# Homo sapiens Microtubule-associated serine/threonine-protein kinase 3 (MAST3) [O60307]

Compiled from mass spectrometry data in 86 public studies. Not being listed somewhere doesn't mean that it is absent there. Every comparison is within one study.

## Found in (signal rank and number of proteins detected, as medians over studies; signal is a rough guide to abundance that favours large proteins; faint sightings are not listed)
OPM-2 cells [rank 1500 of 8100 (1 study)]
LP-1 cells [rank 1600 of 8100 (1 study)]
prefrontal cortex [rank 1900 of 8500 (1 study)]
thoracic aorta [rank 2000 of 6800 (1 study)]
D283 Med cells [rank 2700 of 9600 (1 study)]
perirhinal cortex [rank 2000 of 4900 (1 study)]
CA1 region of hippocampus [rank 2300 of 5300 (1 study)]
premotor cortex [rank 2000 of 3700 (1 study)]
cerebral cortex [rank 2500 of 5500 (2 studies)]
neutrophils [rank 1900 of 3200 (3 studies, 1600 to 3200)]
blood neutrophils [rank 2300 of 4100 (5 studies, 1900 to 2600)]
entorhinal cortex [rank 2600 of 4800 (1 study)]
peripheral blood AML blasts [rank 2800 of 5500 (1 study)]
hippocampus [rank 2700 of 5000 (2 studies, 2500 to 3000)]
peripheral blood leukemia cells [rank 2900 of 5500 (1 study)]
LNCaP cells [rank 3400 of 7800 (2 studies, 2300 to 4500)]
temporal cortex [rank 2700 of 4800 (2 studies, 2000 to 3500)]
cerebellum [rank 2500 of 3900 (1 study)]
iPSC-derived midbrain progenitor cells [rank 3400 of 6700 (1 study)]
white matter [rank 3500 of 6900 (1 study)]
exocrine pancreas parenchyma [rank 3300 of 5900 (1 study)]
peripheral blood mononuclear cells [rank 3300 of 5900 (1 study)]
SEM cells [rank 3900 of 8100 (1 study)]
AML cells [rank 3300 of 5700 (1 study)]
THP-1 macrophages [rank 3800 of 7100 (1 study)]
NCI-H929 cells [rank 4200 of 8500 (1 study)]
iPSC-derived microglia [rank 3800 of 6500 (1 study)]
SH-SY5Y cells [rank 4200 of 7900 (2 studies, 3700 to 4800)]
substantia nigra [rank 3500 of 5200 (1 study)]
KCNR cells [rank 4600 of 8700 (1 study)]
MAST109 cells [rank 4700 of 8700 (1 study)]
Mast97 cells [rank 4700 of 8700 (1 study)]
iPSC-derived macrophages [rank 4300 of 7200 (2 studies, 3500 to 5100)]
LNCaP AI cells [rank 4200 of 6700 (1 study)]
hippocampal graft (Homo sapiens with Mus musculus) [rank 4500 of 7600 (1 study)]
naive T cells [rank 3800 of 5400 (1 study)]
THP-1 macrophages (Homo sapiens with Vaccinia virus) [rank 4400 of 7200 (1 study)]
kidney tubular epithelial cells [rank 5100 of 9200 (1 study)]
HEK293 cells [rank 5100 of 9000 (2 studies, 3300 to 6900)]
Ramos cells [rank 4500 of 6800 (1 study)]
brain [rank 4300 of 6300 (1 study)]
MV4-11 cells [rank 4900 of 8100 (2 studies, 4000 to 5900)]
exocrine pancreas [rank 4500 of 6700 (1 study)]
NALM-6 cells [rank 5000 of 8100 (1 study)]
valve interstitial cells [rank 4900 of 7600 (1 study)]
KBM-7 cells [rank 5000 of 7500 (1 study)]
JJN-3 cells [rank 5400 of 8400 (1 study)]
induced pluripotent stem cells [rank 5300 of 7900 (2 studies)]
SK-MEL-28 cells [rank 6300 of 11000 (1 study)]
1321N1 cells [rank 6400 of 11000 (1 study)]
HCT116 cells [rank 6800 of 11000 (1 study)]
LS180 cells [rank 6900 of 11000 (1 study)]
MDA-MB-468 cells [rank 6900 of 11000 (1 study)]
Huh7 cells [rank 6800 of 10000 (2 studies, 6700 to 6900)]

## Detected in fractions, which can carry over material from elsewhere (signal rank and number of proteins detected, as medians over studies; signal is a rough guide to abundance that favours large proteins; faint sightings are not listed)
angular gyrus, sarkosyl-insoluble fraction [rank 480 of 7500 (1 study)]

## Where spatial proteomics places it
cytosol, including cytoskeleton [HCC827 cells, U251 cells]
cytosol [NCI-H2009 cells, HEK293 cells]

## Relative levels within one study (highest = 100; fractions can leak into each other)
HCC1187 cells 100, MCF7 cells 86, LCC2 cells 76, HCC1569 cells 74, down to SK-BR-3 cells 45
COG-LL-355h cells 100, MHH-CALL-3 cells 94, Kasumi-10 cells 92, Kasumi-9 cells 83, down to DND-41 cells 26
fractions of HEK293T cells: whole 100, microsomes 69, REEP5-positive ER membrane vesicles 40

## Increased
doxycycline-induced EWSR1-FLI1 knockdown vs untreated, in human A673 Ewing sarcoma cells with doxycycline-inducible EWSR1-FLI1 shRNA: 3.6x (n=3)
TGS1 knockdown vs control shRNA, in human acute myeloid leukaemia cells: 1.6x (n=3)
doxycycline-induced EWSR1-FLI1 knockdown vs untreated, in human CHLA-10 Ewing sarcoma cells with doxycycline-inducible EWSR1-FLI1 shRNA: 2.6x (n=3)
doxycycline-induced EWSR1-ERG knockdown vs untreated, in human CHLA-25 Ewing sarcoma cells with doxycycline-inducible EWSR1-ERG shRNA: 1.5x (n=3)
Torin plus CK2 inhibitor vs Torin alone, in cultured human cells (FamC set): 1.9x (n=4)
doxycycline-induced EWSR1-FLI1 knockdown vs untreated, in human EW-1 Ewing sarcoma cells with doxycycline-inducible EWSR1-FLI1 shRNA: 1.7x (n=3)
doxycycline-induced EWSR1-FLI1 knockdown vs untreated, in human EW-22 Ewing sarcoma cells with doxycycline-inducible EWSR1-FLI1 shRNA: 2.1x (n=3)
doxycycline-induced EWSR1-FLI1 knockdown vs untreated, in human EW-7 Ewing sarcoma cells with doxycycline-inducible EWSR1-FLI1 shRNA: 2.8x (n=3)
chronic heat stress 39 °C for 4 days vs 37 °C, Hsp90α knockout, in human HEK293T cells: 1.7x (n=3)
day 4 vs day 0 of neuronal differentiation, in H9 human embryonic stem cells differentiating into induced neurons by NGN2 induction: 1.4x (n=2)
day 6 vs day 0 of neuronal differentiation, in H9 human embryonic stem cells differentiating into induced neurons by NGN2 induction: 1.7x (n=2)
day 8 vs day 0 of neuronal differentiation, in H9 human embryonic stem cells differentiating into induced neurons by NGN2 induction: 1.8x (n=2)
day 10 vs day 0 of neuronal differentiation, in H9 human embryonic stem cells differentiating into induced neurons by NGN2 induction: 2.3x (n=2)
day 12 vs day 0 of neuronal differentiation, in H9 human embryonic stem cells differentiating into induced neurons by NGN2 induction: 2.6x (n=2)
passage 0 vs day 17 of differentiation, in human induced pluripotent stem cells differentiated into keratinocytes in culture: 1.6x (n=5)
LNCaP prostate cancer cells vs benign RWPE-1 cells, both in MEM, in human LNCaP prostate cancer cells vs human RWPE-1 benign prostate epithelial cells: 1.7x (n=3)
doxycycline-induced EWSR1-FLI1 knockdown vs untreated, in human MHH-ES-1 Ewing sarcoma cells with doxycycline-inducible EWSR1-FLI1 shRNA: 9.2x (n=3)
doxycycline-induced EWSR1-FLI1 knockdown vs untreated, in human POE Ewing sarcoma cells with doxycycline-inducible EWSR1-FLI1 shRNA: 2x (n=3)
doxycycline-induced EWSR1-FLI1 knockdown vs untreated, in human RD-ES Ewing sarcoma cells with doxycycline-inducible EWSR1-FLI1 shRNA: 1.9x (n=3)
day 8 vs day 0 of neuronal induction, 2D culture, in human ReNcell neural stem cells differentiated into neurons: 1.3x (n=2)
day 18 vs day 0 of neuronal induction, 2D culture, in human ReNcell neural stem cells differentiated into neurons: 1.4x (n=2)
day 8 vs day 0 of neuronal induction, 3D culture, in human ReNcell neural stem cells differentiated into neurons: 1.5x (n=2)
day 18 vs day 0 of neuronal induction, 3D culture, in human ReNcell neural stem cells differentiated into neurons: 1.3x (n=2)
doxycycline-induced EWSR1-FLI1 knockdown vs untreated, in human RH-1 Ewing sarcoma cells with doxycycline-inducible EWSR1-FLI1 shRNA: 1.6x (n=3)
doxycycline-induced EWSR1-FLI1 knockdown vs untreated, in human SK-ES-1 Ewing sarcoma cells with doxycycline-inducible EWSR1-FLI1 shRNA: 3.1x (n=3)
doxycycline-induced EWSR1-FLI1 knockdown vs untreated, in human TC-32 Ewing sarcoma cells with doxycycline-inducible EWSR1-FLI1 shRNA: 2.1x (n=3)

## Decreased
EBV infection (4 days) vs uninfected, in primary B cells isolated from human peripheral blood and cultured: 1.7x (n=3)
EBV infection (7 days) vs uninfected, in primary B cells isolated from human peripheral blood and cultured: 1.6x (n=3)
EBV infection (14 days) vs uninfected, in primary B cells isolated from human peripheral blood and cultured: 1.4x (n=3)
48 h after BCR stimulation vs before stimulation, in primary chronic lymphocytic leukemia B cells from peripheral blood of patients, cultured ex vivo: 2.1x (n=6)
neoplastic parenchyma vs histologically healthy acinar parenchyma, in microdissected parenchymal regions of pancreas from pancreatic ductal adenocarcinoma patients: 5.8x (n=9)
DMAG-17 (3 days) vs untreated, in proliferative early-passage human IMR90 lung fibroblasts: 1.7x (n=3)
day 1 vs day 0 of neuronal differentiation, in H9 human embryonic stem cells differentiating into induced neurons by NGN2 induction: 1.4x (n=2)
wheldone (1 µM, 24 h) vs DMSO, in human OV81.2 ovarian cancer cells: 2.2x (n=3)
vvDD-IL15 vaccinia virus infection vs mock, in human PANC-1 pancreatic carcinoma cells: 2.5x (n=4)
vvDD-IL2 vaccinia virus infection vs mock, in human PANC-1 pancreatic carcinoma cells: 2.8x (n=4)
rosiglitazone vs DMSO (8 days), in in vitro differentiated human SGBS adipocytes: 1.7x (n=3)
10 µM TBBPA vs DMSO (8 days), in in vitro differentiated human SGBS adipocytes: 2.2x (n=4)
10 µM TCBPA vs DMSO (8 days), in in vitro differentiated human SGBS adipocytes: 1.8x (n=4)
semantic dementia vs non-demented controls, in laser-microdissected grey matter of temporal cortex from human post-mortem brain: 2.1x (n=22)
MVA infection (4 h) vs mock-infected (4 h), in PMA-differentiated human THP-1 macrophages: 1.3x (n=2)
MVA infection (12 h) vs mock-infected (12 h), in PMA-differentiated human THP-1 macrophages: 1.5x (n=2)
MVA infection with cytosine arabinoside (12 h) vs mock-infected (12 h), in PMA-differentiated human THP-1 macrophages: 1.6x (n=2)

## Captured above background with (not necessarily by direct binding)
EGFP-MAST1 truncation mast27 pull-down vs EGFP alone, in GFP-Trap pull-downs from human HEK293 cells overexpressing EGFP-tagged constructs: quantified only in MAST1 trunc 27 (n=3)
EGFP-MAST1 truncation mast116 pull-down vs EGFP alone, in GFP-Trap pull-downs from human HEK293 cells overexpressing EGFP-tagged constructs: quantified only in MAST1 trunc 116 (n=3)
EGFP-MAST1 truncation mast168 pull-down vs EGFP alone, in GFP-Trap pull-downs from human HEK293 cells overexpressing EGFP-tagged constructs: quantified only in MAST1 trunc 168 (n=3)
XO44 probe vs DMSO without probe, in streptavidin pull-downs from human MV4-11 cells: quantified only in MV4-11 XO44 (n=2)

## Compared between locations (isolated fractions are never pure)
density fraction 4 (endo-lysosomal-enriched EVs) vs fraction 1 (plasma membrane-enriched EVs), in extracellular vesicles isolated by density gradient from postmortem brain tissue of individuals with Alzheimer's disease: 3.9x higher (n=8)
density fraction 8 vs fraction 1, in extracellular vesicles isolated by density gradient from postmortem brain tissue of individuals with Alzheimer's disease: 5.8x higher (n=5)
nucleus vs cytosol, resting cells, in Homo sapiens CD4+ T cells: 2.6x lower (n=3)
membrane/organelle fraction vs cytosol, resting cells, in Homo sapiens CD4+ T cells: 2.2x lower (n=3)
microsomes vs cell lysate, in human HEK293T cells expressing cleavable epitope-tagged REEP5: 1.5x lower (n=3)

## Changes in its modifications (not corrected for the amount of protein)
S1084 phosphorylation (O60307): 10% serum (10 min) vs untreated, in human HepG2 cells: 2.3x lower (n=4)
S1091 phosphorylation (O60307): additional 10% serum (10 min) vs untreated, in human SU-DHL-4 cells: 38x lower (n=4)
S1201 phosphorylation (O60307): DYRK1A(WT)-SFB overexpression vs parental, in human RPE-1 retinal pigment epithelial cells: 2.1x higher (n=4)
S1201 phosphorylation (O60307): kinase-dead DYRK1A(K188R)-SFB vs wild-type DYRK1A-SFB overexpression, in human RPE-1 retinal pigment epithelial cells: 2.2x lower (n=4)
S1203 phosphorylation (O60307): 10% serum (10 min) vs untreated, in human DLD-1 cells: 7.3x lower (n=4)
S1215 phosphorylation (O60307): 10% serum (10 min) vs untreated, in human MIA PaCa-2 cells: 2.3x lower (n=4)
S1215 phosphorylation (O60307): 10% serum (10 min) vs untreated, in human ML-1 cells: 3x lower (n=4)
S1223 phosphorylation (O60307): LB-100 (4 µM, 12 h) vs untreated, in human SW-480 colorectal adenocarcinoma cells: 2.4x lower (n=4)
S1257 phosphorylation (O60307): 30 min anti-IgM stimulation vs unstimulated, both with DMSO solvent, in human BL-2 Burkitt lymphoma cells: 1.5x higher (n=2)
S134 phosphorylation (O60307): 10% serum (10 min) vs untreated, in human DLD-1 cells: 2.5x lower (n=4)
S134 phosphorylation (O60307): 10% serum (10 min) vs untreated, in human HaCaT cells: 2.5x lower (n=4)
S134 phosphorylation (O60307): 10% serum (10 min) vs untreated, in human HepG2 cells: 35x lower (n=4)
S134 phosphorylation (O60307): 10% serum (10 min) vs untreated, in human MIA PaCa-2 cells: 91x lower (n=4)
S134 phosphorylation (O60307): lapatinib (24 h) vs DMSO, in human OE19 oesophageal adenocarcinoma cells: 1.7x higher (n=3)
S146 phosphorylation (O60307): bFGF (50 ng/ml, 5 min) vs PBS, both with DMSO pretreatment, in human D425 medulloblastoma cells: 1.4x higher (n=3)
S146 phosphorylation (O60307): bFGF (50 ng/ml, 5 min) vs PBS, both with Prostetin pretreatment, in human D425 medulloblastoma cells: 1.4x higher (n=3)
S146 phosphorylation (O60307): 10% serum (10 min) vs untreated, in human DLD-1 cells: 1.6x higher (n=4)
S146 phosphorylation (O60307): DYRK1A(WT)-SFB overexpression vs parental, in human RPE-1 retinal pigment epithelial cells: 1.7x higher (n=4)
S146 phosphorylation (O60307): kinase-dead DYRK1A(K188R)-SFB vs wild-type DYRK1A-SFB overexpression, in human RPE-1 retinal pigment epithelial cells: 1.5x lower (n=4)
S32 phosphorylation (O60307): 10% serum (10 min) vs untreated, in human ML-1 cells: 3.2x lower (n=4)
S348 phosphorylation (O60307): orthochromatic stage vs polychromatophilic stage, in FACS-sorted erythroid cells from in vitro differentiation of human CD34+ hematopoietic stem and progenitor cells: 3.9x higher (n=4)
S348 phosphorylation (O60307): 10% serum (10 min) vs untreated, in human HepG2 cells: 10x higher (n=4)
S348 phosphorylation (O60307): additional 10% serum (10 min) vs untreated, in human SU-DHL-4 cells: 4.9x higher (n=4)
S39 phosphorylation (O60307): orthochromatic stage vs polychromatophilic stage, in FACS-sorted erythroid cells from in vitro differentiation of human CD34+ hematopoietic stem and progenitor cells: 4x higher (n=4)
S47 phosphorylation (O60307): 30 min anti-IgM stimulation vs unstimulated, both with DMSO solvent, in human BL-2 Burkitt lymphoma cells: 1.8x lower (n=2)
S61 phosphorylation (O60307): 10% serum (10 min) vs untreated, in human cardiac myocytes (HCM) in culture: 3.5x higher (n=4)
S711 phosphorylation (O60307): 10% serum (10 min) vs untreated, in human HepG2 cells: 100x higher (n=4)
S728 phosphorylation (O60307): 30 min anti-IgM stimulation vs unstimulated, both with DMSO solvent, in human BL-2 Burkitt lymphoma cells: 2.5x lower (n=2)
S728 phosphorylation (O60307): lapatinib (24 h) vs DMSO, in human OE19 oesophageal adenocarcinoma cells: 1.7x higher (n=3)
S774 phosphorylation (O60307): 10% serum (10 min) vs untreated, in human DLD-1 cells: 1.6x lower (n=4)
S774 phosphorylation (O60307): 10% serum (10 min) vs untreated, in human HaCaT cells: 9.1x lower (n=4)
S774 phosphorylation (O60307): 10% serum (10 min) vs untreated, in human ML-1 cells: 2.4x lower (n=4)
S776 phosphorylation (O60307): 30 min anti-IgM stimulation vs unstimulated, both with DMSO solvent, in human BL-2 Burkitt lymphoma cells: 1.3x higher (n=2)
S782 phosphorylation (O60307): 30 min anti-IgM stimulation vs unstimulated, both with DMSO solvent, in human BL-2 Burkitt lymphoma cells: 2.1x lower (n=2)
S782 phosphorylation (O60307): 10% serum (10 min) vs untreated, in human DLD-1 cells: 3.4x lower (n=4)
S782 phosphorylation (O60307): 10% serum (10 min) vs untreated, in human ML-1 cells: 3.8x lower (n=4)
S847 phosphorylation (O60307): Salmonella infection (30 min) vs uninfected, in human HCT116 cells: 2.3x higher (n=3)
S847 phosphorylation (O60307): Salmonella infection (2 h) vs uninfected, in human HCT116 cells: 2x higher (n=3)
S847 phosphorylation (O60307): trametinib (1 µM, 2 h) vs DMSO, in human WM239a melanoma cells stably expressing BRAF V600E: 17x higher (n=4)
S921 phosphorylation (O60307): orthochromatic stage vs polychromatophilic stage, in FACS-sorted erythroid cells from in vitro differentiation of human CD34+ hematopoietic stem and progenitor cells: 5.5x higher (n=4)
S927 phosphorylation (O60307): 30 min anti-IgM stimulation vs unstimulated, both with DMSO solvent, in human BL-2 Burkitt lymphoma cells: 1.5x lower (n=2)